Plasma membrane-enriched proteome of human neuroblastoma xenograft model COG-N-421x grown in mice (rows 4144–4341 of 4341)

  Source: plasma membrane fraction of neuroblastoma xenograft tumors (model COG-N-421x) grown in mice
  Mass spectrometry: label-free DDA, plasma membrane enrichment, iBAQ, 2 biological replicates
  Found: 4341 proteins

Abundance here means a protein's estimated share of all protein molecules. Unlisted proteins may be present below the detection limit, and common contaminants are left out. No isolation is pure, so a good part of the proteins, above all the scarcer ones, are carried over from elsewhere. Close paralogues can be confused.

4144. TSC2, Tuberin [P49815]	0.84 ppm, usual location: lysosome and cytoplasm
4145. BIRC6, Dual E2 ubiquitin-conjugating enzyme/E3 ubiquitin-protein ligase BIRC6 [Q9NR09]	0.84 ppm, usual location: Golgi and endosome
4146. SIRT2, NAD-dependent protein deacetylase sirtuin-2 [Q8IXJ6]	0.84 ppm, usual location: nucleus and cytoplasm
4147. CDC16, Cell division cycle protein 16 homolog [Q13042]	0.83 ppm, usual location: cytoplasm and cytoskeleton
4148. SLC26A11, Sodium-independent sulfate anion transporter [Q86WA9]	0.83 ppm, usual location: cell membrane and lysosome
4149. ARHGEF11, Rho guanine nucleotide exchange factor 11 [O15085]	0.83 ppm, usual location: cytoplasm and membrane
4150. PGM2L1, Glucose 1,6-bisphosphate synthase [Q6PCE3]	0.82 ppm, usual location: cytoplasm and cytosol
4151. MCAT, Malonyl-CoA-acyl carrier protein transacylase, mitochondrial [Q8IVS2]	0.82 ppm, usual location: mitochondrion
4152. NCAPD3, Condensin-2 complex subunit D3 [P42695]	0.82 ppm, usual location: nucleus
4153. VRK1, Serine/threonine-protein kinase VRK1 [Q99986]	0.82 ppm, usual location: nucleus and cytoplasm
4154. FAM120A, Constitutive coactivator of PPAR-gamma-like protein 1 [Q9NZB2]	0.81 ppm, usual location: cytoplasm and cell membrane
4155. LRP6, Low-density lipoprotein receptor-related protein 6 [O75581]	0.8 ppm, usual location: cell membrane and endoplasmic reticulum
4156. ORC4, Origin recognition complex subunit 4 [O43929]	0.8 ppm, usual location: nucleus
4157. SUN1, SUN domain-containing protein 1 [O94901]	0.8 ppm, usual location: nucleus
4158. LSG1, Large subunit GTPase 1 homolog [Q9H089]	0.8 ppm, usual location: cytoplasm and endoplasmic reticulum
4159. NCDN, Neurochondrin [Q9UBB6]	0.79 ppm, usual location: cytoplasm and cytosol
4160. AGTPBP1, Cytosolic carboxypeptidase 1 [Q9UPW5]	0.79 ppm, usual location: cytoplasm and cytosol
4161. GPSM2, G-protein-signaling modulator 2 [P81274]	0.78 ppm, usual location: cytoplasm and cell cortex
4162. KCNMA1, Calcium-activated potassium channel subunit alpha-1 [Q12791]	0.78 ppm, usual location: cell membrane
4163. SDAD1, Protein SDA1 homolog [Q9NVU7]	0.78 ppm, usual location: nucleus and nucleolus
4164. NOL6, Nucleolar protein 6 [Q9H6R4]	0.78 ppm, usual location: nucleus and nucleolus
4165. LTN1, E3 ubiquitin-protein ligase listerin [O94822]	0.77 ppm, usual location: cytoplasm and cytosol
4166. ERCC6L, DNA excision repair protein ERCC-6-like [Q2NKX8]	0.77 ppm, usual location: chromosome and centromere
4167. CSNK1G1, Casein kinase I isoform gamma-1 [Q9HCP0]	0.77 ppm, usual location: cytoplasm
4168. PALD1, Paladin [Q9ULE6]	0.76 ppm, usual location: cytoplasm and cytosol
4169. SKIC3, Superkiller complex protein 3 [Q6PGP7]	0.75 ppm, usual location: cytoplasm and nucleus
4170. FIP1L1, Pre-mRNA 3'-end-processing factor FIP1 [Q6UN15]	0.75 ppm, usual location: nucleus
4171. PKD2, Polycystin-2 [Q13563]	0.75 ppm, usual location: cell projection and cilium membrane
4172. CAMKK2, Calcium/calmodulin-dependent protein kinase kinase 2 [Q96RR4]	0.75 ppm, usual location: nucleus and cytoplasm
4173. OCRL, Inositol polyphosphate 5-phosphatase OCRL [Q01968]	0.75 ppm, usual location: cytoplasmic vesicle and phagosome membrane
4174. TCF12, Transcription factor 12 [Q99081]	0.74 ppm, usual location: nucleus
4175. EGFR, Epidermal growth factor receptor [P00533]	0.74 ppm, usual location: cell membrane and endoplasmic reticulum
4176. TANGO6, Transport and Golgi organization protein 6 homolog [Q9C0B7]	0.74 ppm, usual location: membrane
4177. FHIP2A, FHF complex subunit HOOK interacting protein 2A [Q5W0V3]	0.73 ppm
4178. VPS13A, Intermembrane lipid transfer protein VPS13A [Q96RL7]	0.73 ppm, usual location: mitochondrion and endoplasmic reticulum
4179. CTR9, RNA polymerase-associated protein CTR9 homolog [Q6PD62]	0.73 ppm, usual location: nucleus
4180. PPEF1, Serine/threonine-protein phosphatase with EF-hands 1 [O14829]	0.72 ppm
4181. BMS1, Ribosome biogenesis protein BMS1 homolog [Q14692]	0.72 ppm, usual location: nucleus and nucleolus
4182. ATP11B, Phospholipid-transporting ATPase IF [Q9Y2G3]	0.72 ppm, usual location: recycling endosome membrane and early endosome
4183. OSBPL1A, Oxysterol-binding protein-related protein 1 [Q9BXW6]	0.72 ppm, usual location: late endosome
4184. TGFBRAP1, Transforming growth factor-beta receptor-associated protein 1 [Q8WUH2]	0.72 ppm, usual location: cytoplasm and early endosome
4185. CCM2, Cerebral cavernous malformations 2 protein [Q9BSQ5]	0.71 ppm, usual location: cytoplasm
4186. TNIP1, TNFAIP3-interacting protein 1 [Q15025]	0.71 ppm, usual location: cytoplasm and nucleus
4187. HIP1R, Huntingtin-interacting protein 1-related protein [O75146]	0.71 ppm, usual location: cytoplasm and perinuclear region
4188. LIG1, DNA ligase 1 [P18858]	0.71 ppm, usual location: nucleus
4189. XPC, DNA repair protein complementing XP-C cells [Q01831]	0.71 ppm, usual location: nucleus and chromosome
4190. SRPK2, SRSF protein kinase 2 [P78362]	0.71 ppm, usual location: cytoplasm and nucleus
4191. IQSEC1, IQ motif and SEC7 domain-containing protein 1 [Q6DN90]	0.71 ppm, usual location: cytoplasm and nucleus
4192. USP33, Ubiquitin carboxyl-terminal hydrolase 33 [Q8TEY7]	0.71 ppm, usual location: cytoplasm and perinuclear region
4193. CAND2, Cullin-associated NEDD8-dissociated protein 2 [O75155]	0.71 ppm, usual location: nucleus
4194. DOCK11, Dedicator of cytokinesis protein 11 [Q5JSL3]	0.7 ppm
4195. TBC1D7, TBC1 domain family member 7 [Q9P0N9]	0.7 ppm, usual location: lysosome and cytoplasmic vesicle
4196. MAGED1, Melanoma-associated antigen D1 [Q9Y5V3]	0.7 ppm, usual location: cytoplasm and cell membrane
4197. METTL16, RNA N(6)-adenosine-methyltransferase METTL16 [Q86W50]	0.7 ppm, usual location: nucleus and cytoplasm
4198. ITSN1, Intersectin-1 [Q15811]	0.7 ppm, usual location: endomembrane system and synapse
4199. DDR1, Epithelial discoidin domain-containing receptor 1 [Q08345]	0.7 ppm, usual location: cell membrane and secreted
4200. FBXO41, F-box only protein 41 [Q8TF61]	0.69 ppm
4201. DOP1B, Protein DOP1B [Q9Y3R5]	0.68 ppm, usual location: early endosome membrane and Golgi
4202. SH3PXD2B, SH3 and PX domain-containing protein 2B [A1X283]	0.68 ppm, usual location: cytoplasm and cell projection
4203. ITGA9, Integrin alpha-9 [Q13797]	0.68 ppm, usual location: membrane
4204. LARS2, Leucine--tRNA ligase, mitochondrial [Q15031]	0.68 ppm, usual location: mitochondrion
4205. EIF4G3, Eukaryotic translation initiation factor 4 gamma 3 [O43432]	0.68 ppm
4206. TMCC2, Transmembrane and coiled-coil domains protein 2 [O75069]	0.67 ppm, usual location: endoplasmic reticulum
4207. FANCD2, Fanconi anemia group D2 protein [Q9BXW9]	0.67 ppm, usual location: nucleus
4208. KCTD10, BTB/POZ domain-containing adapter for CUL3-mediated RhoA degradation protein 3 [Q9H3F6]	0.66 ppm, usual location: nucleus
4209. ATG7, Ubiquitin-like modifier-activating enzyme ATG7 [O95352]	0.66 ppm, usual location: cytoplasm and preautophagosomal structure
4210. ST3GAL6, Type 2 lactosamine alpha-2,3-sialyltransferase [Q9Y274]	0.66 ppm, usual location: Golgi
4211. PCDHB14, Protocadherin beta-14 [Q9Y5E9]	0.66 ppm, usual location: cell membrane
4212. RSBN1L, Lysine-specific demethylase RSBN1L [Q6PCB5]	0.66 ppm, usual location: nucleus
4213. XAB2, Pre-mRNA-splicing factor SYF1 [Q9HCS7]	0.65 ppm, usual location: nucleus
4214. MYO18A, Unconventional myosin-XVIIIa [Q92614]	0.64 ppm, usual location: Golgi and cytoplasm
4215. VLDLR, Very low-density lipoprotein receptor [P98155]	0.64 ppm, usual location: cell membrane and membrane
4216. FLNC, Filamin-C [Q14315]	0.62 ppm, usual location: cytoplasm and membrane
4217. NAV1, Neuron navigator 1 [Q8NEY1]	0.62 ppm, usual location: cytoplasm and cytoskeleton
4218. GMPPA, Mannose-1-phosphate guanylyltransferase regulatory subunit alpha [Q96IJ6]	0.62 ppm, usual location: cytoplasm
4219. TTF2, Transcription termination factor 2 [Q9UNY4]	0.61 ppm, usual location: cytoplasm and nucleus
4220. ABCA2, ATP-binding cassette sub-family A member 2 [Q9BZC7]	0.61 ppm, usual location: endosome membrane and lysosome
4221. TRRAP, Transformation/transcription domain-associated protein [Q9Y4A5]	0.61 ppm, usual location: nucleus
4222. TNS1, Tensin-1 [Q9HBL0]	0.61 ppm, usual location: cell surface and cell junction
4223. SREBF2, Sterol regulatory element-binding protein 2 [Q12772]	0.59 ppm, usual location: endoplasmic reticulum and Golgi
4224. PUS1, Pseudouridylate synthase 1 homolog [Q9Y606]	0.59 ppm, usual location: mitochondrion and nucleus
4225. BAZ1A, Bromodomain adjacent to zinc finger domain protein 1A [Q9NRL2]	0.59 ppm, usual location: nucleus
4226. WDR75, WD repeat-containing protein 75 [Q8IWA0]	0.58 ppm, usual location: nucleus and nucleolus
4227. KIF1B, Kinesin-like protein KIF1B [O60333]	0.58 ppm, usual location: cytoplasm and cytoskeleton
4228. RPS6KA6, Ribosomal protein S6 kinase alpha-6 [Q9UK32]	0.57 ppm, usual location: cytoplasm and cytosol
4229. UTP20, Small subunit processome component 20 homolog [O75691]	0.56 ppm, usual location: nucleus and nucleolus
4230. PAK4, Serine/threonine-protein kinase PAK 4 [O96013]	0.56 ppm, usual location: cytoplasm
4231. TJP2, Tight junction protein 2 [Q9UDY2]	0.56 ppm, usual location: cell junction and adherens junction
4232. SAMD4B, Protein Smaug homolog 2 [Q5PRF9]	0.56 ppm, usual location: cytoplasm and nucleus
4233. UBE3C, Ubiquitin-protein ligase E3C [Q15386]	0.56 ppm
4234. URB1, Nucleolar pre-ribosomal-associated protein 1 [O60287]	0.55 ppm, usual location: nucleus and nucleolus
4235. INPP4A, Inositol polyphosphate-4-phosphatase type I A [Q96PE3]	0.55 ppm, usual location: early endosome membrane and recycling endosome membrane
4236. CWC22, Pre-mRNA-splicing factor CWC22 homolog [Q9HCG8]	0.55 ppm, usual location: nucleus
4237. ANKRD28, Serine/threonine-protein phosphatase 6 regulatory ankyrin repeat subunit A [O15084]	0.55 ppm, usual location: nucleus and nucleoplasm
4238. DIDO1, Death-inducer obliterator 1 [Q9BTC0]	0.54 ppm, usual location: cytoplasm and nucleus
4239. PASK, PAS domain-containing serine/threonine-protein kinase [Q96RG2]	0.53 ppm, usual location: cytoplasm and nucleus
4240. CAMSAP2, Calmodulin-regulated spectrin-associated protein 2 [Q08AD1]	0.52 ppm, usual location: cytoplasm and cytoskeleton
4241. LIMCH1, LIM and calponin homology domains-containing protein 1 [Q9UPQ0]	0.52 ppm, usual location: cytoplasm and cytoskeleton
4242. DICER1, Endoribonuclease Dicer [Q9UPY3]	0.52 ppm, usual location: cytoplasm and perinuclear region
4243. ZC3HAV1, Zinc finger CCCH-type antiviral protein 1 [Q7Z2W4]	0.51 ppm, usual location: cytoplasm and nucleus
4244. ARHGAP35, Rho GTPase-activating protein 35 [Q9NRY4]	0.51 ppm, usual location: cytoplasm and cytoskeleton
4245. ZMYND8, MYND-type zinc finger-containing chromatin reader ZMYND8 [Q9ULU4]	0.5 ppm, usual location: nucleus and chromosome
4246. HELLS, Lymphoid-specific helicase [Q9NRZ9]	0.5 ppm, usual location: nucleus
4247. TATDN1, Deoxyribonuclease TATDN1 [Q6P1N9]	0.5 ppm, usual location: nucleus
4248. ZMYM3, Zinc finger MYM-type protein 3 [Q14202]	0.49 ppm, usual location: nucleus
4249. NUP188, Nucleoporin NUP188 [Q5SRE5]	0.49 ppm, usual location: nucleus and nuclear pore complex
4250. SACS, Sacsin [Q9NZJ4]	0.49 ppm, usual location: cytoplasm
4251. ACAA1, 3-ketoacyl-CoA thiolase, peroxisomal [P09110]	0.49 ppm, usual location: peroxisome
4252. INTS7, Integrator complex subunit 7 [Q9NVH2]	0.49 ppm, usual location: nucleus and chromosome
4253. SUN2, SUN domain-containing protein 2 [Q9UH99]	0.48 ppm, usual location: nucleus and endosome membrane
4254. AEBP1, Adipocyte enhancer-binding protein 1 [Q8IUX7]	0.48 ppm, usual location: secreted and cytoplasm
4255. PPP1R10, Serine/threonine-protein phosphatase 1 regulatory subunit 10 [Q96QC0]	0.47 ppm, usual location: nucleus and chromosome
4256. TRPM7, Transient receptor potential cation channel subfamily M member 7 [Q96QT4]	0.47 ppm, usual location: cell membrane and cytoplasmic vesicle membrane
4257. BLTP2, Bridge-like lipid transfer protein family member 2 [Q14667]	0.47 ppm, usual location: cell membrane and endoplasmic reticulum
4258. POLR3A, DNA-directed RNA polymerase III subunit RPC1 [O14802]	0.47 ppm, usual location: nucleus and cytoplasm
4259. ZC3H11A, Zinc finger CCCH domain-containing protein 11A [O75152]	0.47 ppm, usual location: nucleus
4260. MED23, Mediator of RNA polymerase II transcription subunit 23 [Q9ULK4]	0.47 ppm, usual location: nucleus
4261. DKK3, Dickkopf-related protein 3 [Q9UBP4]	0.46 ppm, usual location: secreted
4262. SRPK1, SRSF protein kinase 1 [Q96SB4]	0.46 ppm, usual location: cytoplasm and nucleus
4263. SUPT5H, Transcription elongation factor SPT5 [O00267]	0.46 ppm, usual location: nucleus
4264. RAD54L2, Helicase ARIP4 [Q9Y4B4]	0.46 ppm, usual location: nucleus
4265. EVI5L, EVI5-like protein [Q96CN4]	0.45 ppm
4266. ERCC1, DNA excision repair protein ERCC-1 [P07992]	0.44 ppm, usual location: nucleus and cytoplasm
4267. FRYL, Protein furry homolog-like [O94915]	0.44 ppm
4268. SBF1, Myotubularin-related protein 5 [O95248]	0.43 ppm, usual location: cytoplasm and perinuclear region
4269. ITPR1, Inositol 1,4,5-trisphosphate-gated calcium channel ITPR1 [Q14643]	0.43 ppm, usual location: endoplasmic reticulum and cytoplasmic vesicle
4270. SETD3, Actin-histidine N-methyltransferase [Q86TU7]	0.42 ppm, usual location: cytoplasm and nucleus
4271. GCLC, Glutamate--cysteine ligase catalytic subunit [P48506]	0.42 ppm
4272. C6orf89, Bombesin receptor-activated protein C6orf89 [Q6UWU4]	0.42 ppm, usual location: Golgi and midbody
4273. THOC2, THO complex subunit 2 [Q8NI27]	0.42 ppm, usual location: nucleus and cytoplasm
4274. USP15, Ubiquitin carboxyl-terminal hydrolase 15 [Q9Y4E8]	0.41 ppm, usual location: cytoplasm and nucleus
4275. VAV2, Guanine nucleotide exchange factor VAV2 [P52735]	0.41 ppm
4276. ASCC3, Activating signal cointegrator 1 complex subunit 3 [Q8N3C0]	0.4 ppm, usual location: nucleus and cytoplasm
4277. N4BP2, NEDD4-binding protein 2 [Q86UW6]	0.4 ppm, usual location: cytoplasm
4278. EP300, Histone acetyltransferase p300 [Q09472]	0.4 ppm, usual location: cytoplasm and nucleus
4279. AFG2B, ATPase family gene 2 protein homolog B [Q9BVQ7]	0.4 ppm, usual location: cytoplasm and cytoskeleton
4280. SCYL3, Protein-associating with the carboxyl-terminal domain of ezrin [Q8IZE3]	0.39 ppm, usual location: cytoplasm and Golgi
4281. POLR3C, DNA-directed RNA polymerase III subunit RPC3 [Q9BUI4]	0.39 ppm, usual location: nucleus
4282. RNF31, E3 ubiquitin-protein ligase RNF31 [Q96EP0]	0.39 ppm, usual location: cytoplasm
4283. DCP1A, mRNA-decapping enzyme 1A [Q9NPI6]	0.38 ppm, usual location: cytoplasm and p-body
4284. RNF213, E3 ubiquitin-protein ligase RNF213 [Q63HN8]	0.38 ppm, usual location: cytoplasm and cytosol
4285. VIRMA, Protein virilizer homolog [Q69YN4]	0.38 ppm, usual location: nucleus and nucleoplasm
4286. NEO1, Neogenin [Q92859]	0.37 ppm, usual location: cell membrane
4287. ACOX3, Peroxisomal acyl-coenzyme A oxidase 3 [O15254]	0.37 ppm, usual location: peroxisome
4288. PHIP, PH-interacting protein [Q8WWQ0]	0.37 ppm, usual location: nucleus
4289. TECPR1, Tectonin beta-propeller repeat-containing protein 1 [Q7Z6L1]	0.37 ppm, usual location: cytoplasmic vesicle and autophagosome membrane
4290. MPDZ, Multiple PDZ domain protein [O75970]	0.37 ppm, usual location: cell membrane and apical cell membrane
4291. PTK2, Focal adhesion kinase 1 [Q05397]	0.37 ppm, usual location: cell junction and focal adhesion
4292. SLC25A25, Mitochondrial adenyl nucleotide antiporter SLC25A25 [Q6KCM7]	0.37 ppm, usual location: mitochondrion
4293. ANKRD17, Ankyrin repeat domain-containing protein 17 [O75179]	0.36 ppm, usual location: cytoplasm and nucleus
4294. ELAC2, Zinc phosphodiesterase ELAC protein 2 [Q9BQ52]	0.36 ppm, usual location: mitochondrion and nucleus
4295. PKN1, Serine/threonine-protein kinase N1 [Q16512]	0.35 ppm, usual location: cytoplasm and nucleus
4296. TMEM131L, Transmembrane protein 131-like [A2VDJ0]	0.35 ppm, usual location: cell membrane and cytoplasm
4297. DSP, Desmoplakin [P15924]	0.35 ppm, usual location: cell junction and desmosome
4298. ATAD2, ATPase family AAA domain-containing protein 2 [Q6PL18]	0.35 ppm, usual location: nucleus
4299. VCPIP1, Deubiquitinating protein VCPIP1 [Q96JH7]	0.33 ppm, usual location: nucleus and cytoplasm
4300. HERC2, E3 ubiquitin-protein ligase HERC2 [O95714]	0.32 ppm, usual location: cytoplasm and cytoskeleton
4301. TPX2, Targeting protein for Xklp2 [Q9ULW0]	0.32 ppm, usual location: nucleus and cytoplasm
4302. TFIP11, Tuftelin-interacting protein 11 [Q9UBB9]	0.32 ppm, usual location: cytoplasm and nucleus
4303. VPS51, Vacuolar protein sorting-associated protein 51 homolog [Q9UID3]	0.32 ppm, usual location: Golgi and recycling endosome
4304. DMXL2, DmX-like protein 2 [Q8TDJ6]	0.31 ppm, usual location: cytoplasmic vesicle and secretory vesicle
4305. N4BP1, NEDD4-binding protein 1 [O75113]	0.31 ppm, usual location: cytoplasm and cytosol
4306. DENND4A, C-myc promoter-binding protein [Q7Z401]	0.31 ppm, usual location: nucleus
4307. MME, Neprilysin [P08473]	0.31 ppm, usual location: cell membrane
4308. RBM15, RNA-binding protein 15 [Q96T37]	0.3 ppm, usual location: nucleus and nucleoplasm
4309. PTPRO, Receptor-type tyrosine-protein phosphatase O [Q16827]	0.3 ppm, usual location: membrane
4310. ARFGEF2, Brefeldin A-inhibited guanine nucleotide-exchange protein 2 [Q9Y6D5]	0.3 ppm, usual location: cytoplasm and membrane
4311. COL6A2, Collagen alpha-2(VI) chain [P12110]	0.29 ppm, usual location: secreted and extracellular space
4312. UCKL1, Uridine-cytidine kinase-like 1 [Q9NWZ5]	0.29 ppm, usual location: cytoplasm and nucleus
4313. DHX8, ATP-dependent RNA helicase DHX8 [Q14562]	0.28 ppm, usual location: nucleus
4314. AFAP1, Actin filament-associated protein 1 [Q8N556]	0.27 ppm, usual location: cytoplasm and cytoskeleton
4315. FBXW11, F-box/WD repeat-containing protein 11 [Q9UKB1]	0.27 ppm, usual location: cytoplasm and nucleus
4316. LRBA, Lipopolysaccharide-responsive and beige-like anchor protein [P50851]	0.27 ppm, usual location: cell membrane and endoplasmic reticulum
4317. AKAP9, A-kinase anchor protein 9 [Q99996]	0.26 ppm, usual location: Golgi and cytoplasm
4318. PPP6R2, Serine/threonine-protein phosphatase 6 regulatory subunit 2 [O75170]	0.24 ppm, usual location: cytoplasm
4319. FMNL3, Formin-like protein 3 [Q8IVF7]	0.24 ppm, usual location: cytoplasm and cell membrane
4320. PSME4, Proteasome activator complex subunit 4 [Q14997]	0.23 ppm, usual location: cytoplasm and cytosol
4321. GOLGA3, Golgin subfamily A member 3 [Q08378]	0.22 ppm, usual location: cytoplasm and Golgi
4322. PIKFYVE, 1-phosphatidylinositol 3-phosphate 5-kinase [Q9Y2I7]	0.21 ppm, usual location: endosome membrane and early endosome membrane
4323. CCDC88C, Protein Daple [Q9P219]	0.2 ppm, usual location: cytoplasm and cell junction
4324. TNKS1BP1, 182 kDa tankyrase-1-binding protein [Q9C0C2]	0.19 ppm, usual location: nucleus and cytoplasm
4325. COL12A1, Collagen alpha-1(XII) chain [Q99715]	0.17 ppm, usual location: secreted and extracellular space
4326. MAN2A2, Alpha-mannosidase 2x [P49641]	0.16 ppm, usual location: Golgi
4327. RAI1, Retinoic acid-induced protein 1 [Q7Z5J4]	0.16 ppm, usual location: cytoplasm and nucleus
4328. POLE, DNA polymerase epsilon catalytic subunit A [Q07864]	0.16 ppm, usual location: nucleus
4329. WDFY3, WD repeat and FYVE domain-containing protein 3 [Q8IZQ1]	0.15 ppm, usual location: nucleus and cytoplasm
4330. ALS2, Alsin [Q96Q42]	0.15 ppm
4331. YTHDC2, 3'-5' RNA helicase YTHDC2 [Q9H6S0]	0.14 ppm, usual location: cytoplasm and perinuclear region
4332. KIF26A, Kinesin-like protein KIF26A [Q9ULI4]	0.13 ppm, usual location: cytoplasm and cytoskeleton
4333. PCLO, Protein piccolo [Q9Y6V0]	0.12 ppm, usual location: presynaptic active zone
4334. KMT2A, Histone-lysine N-methyltransferase 2A [Q03164]	0.12 ppm, usual location: nucleus
4335. AHCTF1, Protein ELYS [Q8WYP5]	0.11 ppm, usual location: cytoplasm and nucleus
4336. THADA, tRNA (32-2'-O)-methyltransferase regulator THADA [Q6YHU6]	0.11 ppm
4337. BLTP1, Bridge-like lipid transfer protein family member 1 [Q2LD37]	0.11 ppm, usual location: cell membrane and endoplasmic reticulum
4338. ITPR2, Inositol 1,4,5-trisphosphate-gated calcium channel ITPR2 [Q14571]	0.099 ppm, usual location: endoplasmic reticulum and cytoplasmic vesicle
4339. HECTD4, Probable E3 ubiquitin-protein ligase HECTD4 [Q9Y4D8]	0.088 ppm, usual location: membrane
4340. UTRN, Utrophin [P46939]	0.059 ppm, usual location: postsynaptic cell membrane and cytoplasm
4341. SZT2, KICSTOR complex protein SZT2 [Q5T011]	0.056 ppm, usual location: lysosome and peroxisome